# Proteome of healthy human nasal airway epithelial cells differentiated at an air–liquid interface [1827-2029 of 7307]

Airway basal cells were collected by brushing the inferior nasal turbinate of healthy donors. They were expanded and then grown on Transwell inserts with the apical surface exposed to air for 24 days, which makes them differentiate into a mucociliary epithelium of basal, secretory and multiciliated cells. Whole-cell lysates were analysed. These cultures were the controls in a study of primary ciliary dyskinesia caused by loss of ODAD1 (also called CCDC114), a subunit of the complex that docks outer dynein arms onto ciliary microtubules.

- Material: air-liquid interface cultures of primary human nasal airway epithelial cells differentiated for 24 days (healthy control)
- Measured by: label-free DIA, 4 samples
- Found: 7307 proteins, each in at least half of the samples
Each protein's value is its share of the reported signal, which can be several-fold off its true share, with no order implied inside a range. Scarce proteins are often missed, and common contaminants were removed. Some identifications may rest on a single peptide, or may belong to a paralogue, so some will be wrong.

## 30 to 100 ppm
- ACAA2 [P42765]
- ACAP2 [Q15057]
- ACIN1 [Q9UKV3]
- ACO1 [P21399]
- ACOT7 [O00154]
- ACSS2 [Q9NR19]
- ADAM9 [Q13443]
- AGA [P20933]
- ALDH6A1 [Q02252]
- AP3M1 [Q9Y2T2]
- AP3S1 [Q92572]
- APOL2 [Q9BQE5]
- APPL1 [Q9UKG1]
- ARFGAP2 [Q8N6H7]
- ARID1A [O14497]
- ATP6V0D1 [P61421]
- B2M [P61769]
- BRK1 [Q8WUW1]
- C1QBP [Q07021]
- C8orf82 [Q6P1X6]
- CCDC47 [Q96A33]
- CDC42BPA [Q5VT25]
- CEP85L [Q5SZL2]
- CHD4 [Q14839]
- CHMP5 [Q9NZZ3]
- COG5 [Q9UP83]
- COLGALT1 [Q8NBJ5]
- CORO7 [P57737]
- CPNE1 [Q99829]
- CPPED1 [Q9BRF8]
- CSDE1 [O75534]
- CSNK1A1 [P48729]
- CSNK2A2 [P19784]
- CSNK2B [P67870]
- DENR [O43583]
- DHX29 [Q7Z478]
- DNAJB13 [P59910]
- DUT [P33316]
- EEA1 [Q15075]
- EFHC2 [Q5JST6]
- EIF3G [O75821]
- EIF3H [O15372]
- EIF3M [Q7L2H7]
- EIF4G2 [P78344]
- ELMOD2 [Q8IZ81]
- ELN [P15502]
- EML5 [Q05BV3]
- ENAH [Q8N8S7]
- EPHX2 [P34913]
- ERICH3 [Q5RHP9]
- ESRP2 [Q9H6T0]
- ETV6 [P41212]
- FAM50A [Q14320]
- FBXO6 [Q9NRD1]
- FKBP8 [Q14318]
- FLAD1 [Q8NFF5]
- FLII [Q13045]
- FLOT2 [Q14254]
- FTH1 [P02794]
- GALK1 [P51570]
- GALM [Q96C23]
- GBE1 [Q04446]
- GK [P32189]
- GNPDA1 [P46926]
- GOLPH3L [Q9H4A5]
- GRPEL1 [Q9HAV7]
- GUK1 [Q16774]
- H2AX [P16104]
- HCCS [P53701]
- HDGFL2 [Q7Z4V5]
- HINT2 [Q9BX68]
- HMGCS1 [Q01581]
- HSPG2 [P98160]
- IDUA [P35475]
- IFT52 [Q9Y366]
- IFT74 [Q96LB3]
- IFT81 [Q8WYA0]
- IGF2BP3 [O00425]
- IGF2R [P11717]
- INF2 [Q27J81]
- IRF2BP2 [Q7Z5L9]
- ITGB6 [P18564]
- LAMC2 [Q13753]
- LSR [Q86X29]
- MARK2 [Q7KZI7]
- MBP [P02686]
- MEAK7 [Q6P9B6]
- METAP2 [P50579]
- MGLL [Q99685]
- MPC1 [Q9Y5U8]
- MPC2 [O95563]
- MRPL24 [Q96A35]
- MRPS31 [Q92665]
- MRPS34 [P82930]
- MRPS9 [P82933]
- MTMR10 [Q9NXD2]
- MTREX [P42285]
- MYDGF [Q969H8]
- MYH10 [P35580]
- NAA15 [Q9BXJ9]
- NAE1 [Q13564]
- NDUFA2 [O43678]
- NDUFB6 [O95139]
- NENF [Q9UMX5]
- NFAT5 [O94916]
- NFU1 [Q9UMS0]
- NOP58 [Q9Y2X3]
- NSDHL [Q15738]
- NT5C [Q8TCD5]
- NUDT9 [Q9BW91]
- NUP98 [P52948]
- OSBP [P22059]
- PACRG [Q96M98]
- PCM1 [Q15154]
- PCNP [Q8WW12]
- PCYT1A [P49585]
- PCYT2 [Q99447]
- PDCD6 [O75340]
- PDE12 [Q6L8Q7]
- PEX16 [Q9Y5Y5]
- PHACTR4 [Q8IZ21]
- PICALM [Q13492]
- PITRM1 [Q5JRX3]
- PLEKHA5 [Q9HAU0]
- PMM2 [O15305]
- PODXL [O00592]
- PREP [P48147]
- PROM1 [O43490]
- PRPF31 [Q8WWY3]
- PRPF40A [O75400]
- PRPS2 [P11908]
- PTGR2 [Q8N8N7]
- PTPN23 [Q9H3S7]
- PUM1 [Q14671]
- PURA [Q00577]
- QSOX1 [O00391]
- RAB35 [Q15286]
- RANBP3 [Q9H6Z4]
- RBBP7 [Q16576]
- RBM42 [Q9BTD8]
- RDH11 [Q8TC12]
- RDH13 [Q8NBN7]
- RDH14 [Q9HBH5]
- REEP6 [Q96HR9]
- RELA [Q04206]
- RMDN1 [Q96DB5]
- RPLP1 [P05386]
- RRAD [P55042]
- RSL1D1 [O76021]
- SARS2 [Q9NP81]
- SART1 [O43290]
- SCAMP3 [O14828]
- SCAMP4 [Q969E2]
- SEC63 [Q9UGP8]
- SF3A3 [Q12874]
- SGPL1 [O95470]
- SH3BP1 [Q9Y3L3]
- SHPK [Q9UHJ6]
- SIN3A [Q96ST3]
- SIRT5 [Q9NXA8]
- SKIC8 [Q9GZS3]
- SLC25A20 [O43772]
- SLC25A22 [Q9H936]
- SLC2A1 [P11166]
- SLC37A1 [P57057]
- SLC39A11 [Q8N1S5]
- SMDT1 [Q9H4I9]
- SNRPC [P09234]
- SNW1 [Q13573]
- SPAG9 [O60271]
- SPR [P35270]
- SRP54 [P61011]
- SRP72 [O76094]
- SSR3 [Q9UNL2]
- STAT6 [P42226]
- STAU1 [O95793]
- STING1 [Q86WV6]
- STXBP2 [Q15833]
- SULT2B1 [O00204]
- SWAP70 [Q9UH65]
- TAP2 [Q03519]
- TCERG1 [O14776]
- TIMM44 [O43615]
- TJP1 [Q07157]
- TM9SF3 [Q9HD45]
- TMEM30A [Q9NV96]
- TMEM33 [P57088]
- TMEM41B [Q5BJD5]
- TMPRSS11D [O60235]
- TMTC3 [Q6ZXV5]
- TOP1 [P11387]
- TP53I11 [O14683]
- TPMT [P51580]
- TRIM2 [Q9C040]
- TRIP6 [Q15654]
- TRIQK [Q629K1]
- TUBG1 [P23258]
- UBA2 [Q9UBT2]
- UBL4A [P11441]
- WASL [O00401]
- XPO7 [Q9UIA9]
- YLPM1 [P49750]
- ZC3HAV1 [Q7Z2W4]